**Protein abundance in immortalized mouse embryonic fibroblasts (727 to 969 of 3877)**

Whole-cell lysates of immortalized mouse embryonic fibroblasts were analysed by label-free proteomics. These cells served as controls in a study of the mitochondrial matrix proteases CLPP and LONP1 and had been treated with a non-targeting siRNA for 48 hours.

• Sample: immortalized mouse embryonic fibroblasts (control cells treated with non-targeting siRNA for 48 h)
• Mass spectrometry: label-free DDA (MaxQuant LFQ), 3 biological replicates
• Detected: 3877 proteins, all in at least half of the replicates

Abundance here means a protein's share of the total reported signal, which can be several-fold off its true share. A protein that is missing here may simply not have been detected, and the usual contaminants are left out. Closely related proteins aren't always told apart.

| symbol | description | share (ppm) |
| --- | --- | --- |
| Snx1 | Sorting nexin-1 | 270 |
| Phb2 | Prohibitin-2 | 270 |
| Ctsd | Cathepsin D | 260 |
| Snu13 | NHP2-like protein 1 | 260 |
| Dbi | Acyl-CoA-binding protein | 260 |
| Ap2a2 | AP-2 complex subunit alpha-2 | 260 |
| Fmr1 | Fragile X messenger ribonucleoprotein 1 | 260 |
| Psmd14 | 26S proteasome non-ATPase regulatory subunit 14 | 260 |
| Idh3a | Isocitrate dehydrogenase [NAD] subunit alpha, mitochondrial | 260 |
| Uqcrc1 | Cytochrome b-c1 complex subunit 1, mitochondrial | 260 |
| Gaa | Lysosomal alpha-glucosidase | 260 |
| Pacsin2 | Protein kinase C and casein kinase substrate in neurons protein 2 | 260 |
| Galk1 | Galactokinase | 260 |
| Col1a2 | Collagen alpha-2(I) chain | 260 |
| Hnrnph2 | Heterogeneous nuclear ribonucleoprotein H2 | 260 |
| Pdcd11 | Protein RRP5 homolog | 260 |
| Srpk1 | SRSF protein kinase 1 | 260 |
| Atp5if1 | ATPase inhibitor, mitochondrial | 260 |
| Farsb | Phenylalanine--tRNA ligase beta subunit | 260 |
| Cfl2 | Cofilin-2 | 260 |
| Rab11b/Rab11a | Ras-related protein Rab-11B | 260 |
| Slk | STE20-like serine/threonine-protein kinase | 260 |
| Snrpb/Snrpn | Small nuclear ribonucleoprotein-associated protein B | 260 |
| Cyfip1 | Cytoplasmic FMR1-interacting protein 1 | 260 |
| Psmd8 | 26S proteasome non-ATPase regulatory subunit 8 | 250 |
| Myg1 | MYG1 exonuclease | 250 |
| Ddx42 | ATP-dependent RNA helicase DDX42 | 250 |
| Snx3 | Sorting nexin-3 | 250 |
| Dnm1l | Dynamin-1-like protein | 250 |
| Psme2 | Proteasome activator complex subunit 2 | 250 |
| Hnrnpul2 | Heterogeneous nuclear ribonucleoprotein U-like protein 2 | 250 |
| Pygb | Glycogen phosphorylase, brain form | 250 |
| Me1 | NADP-dependent malic enzyme | 250 |
| Psmd5 | 26S proteasome non-ATPase regulatory subunit 5 | 250 |
| Uchl3/Uchl4 | Ubiquitin carboxyl-terminal hydrolase isozyme L3 | 250 |
| Pitrm1 | Presequence protease, mitochondrial | 250 |
| Gfpt1 | Glutamine--fructose-6-phosphate aminotransferase [isomerizing] 1 | 250 |
| Larp1 | La-related protein 1 | 240 |
| Fubp1 | Far upstream element-binding protein 1 | 240 |
| FAM120A | Constitutive coactivator of PPAR-gamma-like protein 1 | 240 |
| Por | NADPH--cytochrome P450 reductase | 240 |
| Tmod3 | Tropomodulin-3 | 240 |
| Prpf40a | Pre-mRNA-processing factor 40 homolog A | 240 |
| Ube2i | SUMO-conjugating enzyme UBC9 | 240 |
| Vdac2 | Non-selective voltage-gated ion channel VDAC2 | 240 |
| Kpna4 | Importin subunit alpha-3 | 240 |
| Raver1 | Ribonucleoprotein PTB-binding 1 | 240 |
| Dld | Dihydrolipoyl dehydrogenase, mitochondrial | 240 |
| Esyt1 | Extended synaptotagmin-1 | 240 |
| Atp2a2 | Sarcoplasmic/endoplasmic reticulum calcium ATPase 2 | 240 |
| Luc7l3 | Luc7-like protein 3 | 240 |
| Akr1a1 | Aldo-keto reductase family 1 member A1 | 240 |
| Sar1a | Small COPII coat GTPase SAR1A | 240 |
| Msh6 | DNA mismatch repair protein Msh6 | 240 |
| Ipo9 | Importin-9 | 240 |
| Nsdhl | Sterol-4-alpha-carboxylate 3-dehydrogenase, decarboxylating | 240 |
| Nmt1 | Glycylpeptide N-tetradecanoyltransferase 1 | 240 |
| Dnph1 | 5-hydroxymethyl-dUMP N-hydrolase | 240 |
| Glo1 | Lactoylglutathione lyase | 240 |
| Pspc1 | Paraspeckle component 1 | 240 |
| Ilk | Scaffold protein ILK | 240 |
| Metap2 | Methionine aminopeptidase 2 | 240 |
| Psmb3 | Proteasome subunit beta type-3 | 240 |
| Psmb7 | Proteasome subunit beta type-7 | 230 |
| Tubb2b | Tubulin beta-2B chain | 230 |
| Tnks1bp1 | 182 kDa tankyrase-1-binding protein | 230 |
| Dnajc7 | DnaJ homolog subfamily C member 7 | 230 |
| Supt5h | Transcription elongation factor SPT5 | 230 |
| Nckap1 | Nck-associated protein 1 | 230 |
| Sumo2 | Small ubiquitin-related modifier 2 | 230 |
| Tjp1 | Tight junction protein 1 | 230 |
| Syne1 | Nesprin-1 | 230 |
| Parp1 | Poly [ADP-ribose] polymerase 1 | 230 |
| Uhrf1 | E3 ubiquitin-protein ligase UHRF1 | 230 |
| Dek | Protein DEK | 230 |
| S100a4 | Protein S100-A4 | 230 |
| Afdn | Afadin | 230 |
| Cope | Coatomer subunit epsilon | 230 |
| Ecpas | Proteasome adapter and scaffold protein ECM29 | 230 |
| Gclm | Glutamate--cysteine ligase regulatory subunit | 230 |
| Sf3a3 | Splicing factor 3A subunit 3 | 230 |
| Snrpd3 | Small nuclear ribonucleoprotein Sm D3 | 230 |
| Fkbp3 | Peptidyl-prolyl cis-trans isomerase FKBP3 | 230 |
| Plaa | Phospholipase A-2-activating protein | 230 |
| Nans | N-acetylneuraminate-9-phosphate synthase | 230 |
| Rbm8a | RNA-binding protein 8A | 230 |
| Rab14 | Ras-related protein Rab-14 | 230 |
| Eif4e | Eukaryotic translation initiation factor 4E | 230 |
| Cops3 | COP9 signalosome complex subunit 3 | 230 |
| Psmb2 | Proteasome subunit beta type-2 | 230 |
| Top1 | DNA topoisomerase 1 | 230 |
| Magohb/Magoh | Protein mago nashi homolog 2 | 230 |
| Dbnl | Drebrin-like protein | 220 |
| Etfa | Electron transfer flavoprotein subunit alpha, mitochondrial | 220 |
| Ptpn11 | Tyrosine-protein phosphatase non-receptor type 11 | 220 |
| Akr1b8 | Aldose reductase-related protein 2 | 220 |
| Ero1a | ERO1-like protein alpha | 220 |
| Chordc1 | Cysteine and histidine-rich domain-containing protein 1 | 220 |
| Msh2 | DNA mismatch repair protein Msh2 | 220 |
| Atp5f1c | ATP synthase F(1) complex subunit gamma, mitochondrial | 220 |
| Colgalt1 | Procollagen galactosyltransferase 1 | 220 |
| Blmh | Bleomycin hydrolase | 220 |
| Smu1 | WD40 repeat-containing protein SMU1 | 220 |
| Tpd52l2 | Tumor protein D54 | 220 |
| Rbm39 | RNA-binding protein 39 | 220 |
| Tra2b | Transformer-2 protein homolog beta | 220 |
| Nup133 | Nuclear pore complex protein Nup133 | 220 |
| Ppp1r12a | Protein phosphatase 1 regulatory subunit 12A | 220 |
| Bpnt1 | 3'(2'),5'-bisphosphate nucleotidase 1 | 220 |
| Xrn2 | 5'-3' exoribonuclease 2 | 220 |
| Dock7 | Dedicator of cytokinesis protein 7 | 220 |
| Atp6v1a | V-type proton ATPase catalytic subunit A | 220 |
| Sf1 | Splicing factor 1 | 220 |
| Sec13 | Protein SEC13 homolog | 220 |
| Gps1 | COP9 signalosome complex subunit 1 | 220 |
| Grn | Progranulin | 220 |
| Pycr3 | Pyrroline-5-carboxylate reductase 3 | 220 |
| Wars1 | Tryptophan--tRNA ligase, cytoplasmic | 210 |
| Shmt1 | Serine hydroxymethyltransferase, cytosolic | 210 |
| Snrpg | Small nuclear ribonucleoprotein G | 210 |
| Scpep1 | Retinoid-inducible serine carboxypeptidase | 210 |
| Sqstm1 | Sequestosome-1 | 210 |
| Dync1i2 | Cytoplasmic dynein 1 intermediate chain 2 | 210 |
| Smarcc2 | SWI/SNF complex subunit SMARCC2 | 210 |
| Atxn2l | Ataxin-2-like protein | 210 |
| Ubqln2 | Ubiquilin-2 | 210 |
| Lig1 | DNA ligase 1 | 210 |
| Csnk2a2 | Casein kinase II subunit alpha' | 210 |
| Capza2 | F-actin-capping protein subunit alpha-2 | 210 |
| Hcfc1 | Host cell factor 1 | 210 |
| Lima1 | LIM domain and actin-binding protein 1 | 210 |
| Metap1 | Methionine aminopeptidase 1 | 210 |
| Lpp | Lipoma-preferred partner homolog | 210 |
| Api5 | Apoptosis inhibitor 5 | 210 |
| Pdha1 | Pyruvate dehydrogenase E1 component subunit alpha, somatic form, mitochondrial | 210 |
| Pafah1b2 | Platelet-activating factor acetylhydrolase IB subunit alpha2 | 210 |
| Nrdc | Nardilysin | 210 |
| Hmgn5 | High mobility group nucleosome-binding domain-containing protein 5 | 210 |
| U2surp | U2 snRNP-associated SURP motif-containing protein | 210 |
| Adh5 | Alcohol dehydrogenase class-3 | 210 |
| Psme3 | Proteasome activator complex subunit 3 | 210 |
| Eea1 | Early endosome antigen 1 | 210 |
| Kif4 | Chromosome-associated kinesin KIF4 | 210 |
| Polr2b | DNA-directed RNA polymerase II subunit RPB2 | 200 |
| Polr2a | DNA-directed RNA polymerase II subunit RPB1 | 200 |
| Aip | AH receptor-interacting protein | 200 |
| Bin1 | Myc box-dependent-interacting protein 1 | 200 |
| Jpt1 | Jupiter microtubule associated homolog 1 | 200 |
| Eif3j1/Eif3j2 | Eukaryotic translation initiation factor 3 subunit J-A | 200 |
| Rhoc | Rho-related GTP-binding protein RhoC | 200 |
| Jpt2 | Jupiter microtubule associated homolog 2 | 200 |
| Arhgef2 | Rho guanine nucleotide exchange factor 2 | 200 |
| Stub1 | E3 ubiquitin-protein ligase CHIP | 200 |
| Ap1g1 | AP-1 complex subunit gamma-1 | 200 |
| Cnpy2 | Protein canopy homolog 2 | 200 |
| Eif2a | Eukaryotic translation initiation factor 2A | 200 |
| Cdv3 | Protein CDV3 | 200 |
| Gstm1 | Glutathione S-transferase Mu 1 | 200 |
| Ubxn1 | UBX domain-containing protein 1 | 200 |
| Snx2 | Sorting nexin-2 | 200 |
| Wdr77 | Methylosome protein WDR77 | 200 |
| Lamp2 | Lysosome-associated membrane glycoprotein 2 | 200 |
| Rab7a | Ras-related protein Rab-7a | 200 |
| Drg1 | Developmentally-regulated GTP-binding protein 1 | 200 |
| Ddx19a | ATP-dependent RNA helicase DDX19A | 200 |
| Ddost | Dolichyl-diphosphooligosaccharide--protein glycosyltransferase 48 kDa subunit | 200 |
| Napa | Alpha-soluble NSF attachment protein | 190 |
| Capza1 | F-actin-capping protein subunit alpha-1 | 190 |
| Gsr | Glutathione reductase, mitochondrial | 190 |
| Clint1 | Clathrin interactor 1 | 190 |
| Ap2m1 | AP-2 complex subunit mu | 190 |
| Pak2 | Serine/threonine-protein kinase PAK 2 | 190 |
| Uqcrc2 | Cytochrome b-c1 complex subunit 2, mitochondrial | 190 |
| Grpel1 | GrpE protein homolog 1, mitochondrial | 190 |
| Actl6a | Actin-like protein 6A | 190 |
| Ppp6r3 | Serine/threonine-protein phosphatase 6 regulatory subunit 3 | 190 |
| Celf1 | CUGBP Elav-like family member 1 | 190 |
| Prkci | Protein kinase C iota type | 190 |
| Tbca | Tubulin-specific chaperone A | 190 |
| Fh | Fumarate hydratase, mitochondrial | 190 |
| Hsd17b4 | Peroxisomal multifunctional enzyme type 2 | 190 |
| Raly | RNA-binding protein Raly | 190 |
| Acp1 | Low molecular weight phosphotyrosine protein phosphatase | 190 |
| Snx12 | Sorting nexin-12 | 190 |
| Prpf6 | Pre-mRNA-processing factor 6 | 190 |
| Nploc4 | Nuclear protein localization protein 4 homolog | 190 |
| Snrnp40 | U5 small nuclear ribonucleoprotein 40 kDa protein | 190 |
| Itga5 | Integrin alpha-5 | 190 |
| Map2k1 | Dual specificity mitogen-activated protein kinase kinase 1 | 190 |
| Ilf2 | Interleukin enhancer-binding factor 2 | 190 |
| Nop2 | 28S rRNA (cytosine-C(5))-methyltransferase | 190 |
| Bud31 | Protein BUD31 homolog | 190 |
| Ints7 | Integrator complex subunit 7 | 190 |
| Gpd2 | Glycerol-3-phosphate dehydrogenase, mitochondrial | 180 |
| Elp1 | Elongator complex protein 1 | 180 |
| Actr1b | Beta-centractin | 180 |
| Ubap2 | Ubiquitin-associated protein 2 | 180 |
| Psmd9 | 26S proteasome non-ATPase regulatory subunit 9 | 180 |
| Sae1 | SUMO-activating enzyme subunit 1 | 180 |
| Brix1 | Ribosome biogenesis protein BRX1 homolog | 180 |
| Ranbp3 | Ran-binding protein 3 | 180 |
| Rpl29 | Large ribosomal subunit protein eL29 | 180 |
| Usp7 | Ubiquitin carboxyl-terminal hydrolase 7 | 180 |
| Rpn2 | Dolichyl-diphosphooligosaccharide--protein glycosyltransferase subunit 2 | 180 |
| Impa1 | Inositol monophosphatase 1 | 180 |
| Atl3 | Atlastin-3 | 180 |
| Lonp1 | Lon protease homolog, mitochondrial | 180 |
| Rbm25 | RNA-binding protein 25 | 180 |
| Pcmt1 | Protein-L-isoaspartate(D-aspartate) O-methyltransferase | 180 |
| Nup160 | Nuclear pore complex protein Nup160 | 180 |
| Cpsf6 | Cleavage and polyadenylation specificity factor subunit 6 | 180 |
| Nampt | Nicotinamide phosphoribosyltransferase | 180 |
| Uqcrh | Cytochrome b-c1 complex subunit 6, mitochondrial | 180 |
| Lrrfip1 | Leucine-rich repeat flightless-interacting protein 1 | 180 |
| Edf1 | Endothelial differentiation-related factor 1 | 180 |
| Osbp | Oxysterol-binding protein 1 | 180 |
| Sh3bgrl | Adapter Sh3bgrl | 180 |
| Akap8 | A-kinase anchor protein 8 | 180 |
| Ptpn23 | Tyrosine-protein phosphatase non-receptor type 23 | 180 |
| Gdi1 | Rab GDP dissociation inhibitor alpha | 180 |
| Srp68 | Signal recognition particle subunit SRP68 | 170 |
| Aldh1l2 | Mitochondrial 10-formyltetrahydrofolate dehydrogenase | 170 |
| Cbx5 | Chromobox protein homolog 5 | 170 |
| Nup107 | Nuclear pore complex protein Nup107 | 170 |
| Bcap31 | B-cell receptor-associated protein 31 | 170 |
| Atp5pd | ATP synthase peripheral stalk subunit d, mitochondrial | 170 |
| Cluh | Clustered mitochondria protein homolog | 170 |
| Bop1 | Ribosome biogenesis protein BOP1 | 170 |
| Rtn3 | Reticulon-3 | 170 |
| Mtrex | Exosome RNA helicase MTR4 | 170 |
| Nisch | Nischarin | 170 |
| Pds5b | Sister chromatid cohesion protein PDS5 homolog B | 170 |
| Ybx3 | Y-box-binding protein 3 | 170 |
| Ahcyl1 | S-adenosylhomocysteine hydrolase-like protein 1 | 170 |
| Snx9 | Sorting nexin-9 | 170 |
| Nsf | Vesicle-fusing ATPase | 170 |
| Naa25 | N-alpha-acetyltransferase 25, NatB auxiliary subunit | 170 |
| Ogt | UDP-N-acetylglucosamine--peptide N-acetylglucosaminyltransferase 110 kDa subunit | 170 |
| Clip1 | CAP-Gly domain-containing linker protein 1 | 170 |
| Hypk | Huntingtin-interacting protein K | 170 |
| Rsu1 | Ras suppressor protein 1 | 170 |
| Tbl3 | Transducin beta-like protein 3 | 170 |
| Kif15 | Kinesin-like protein KIF15 | 170 |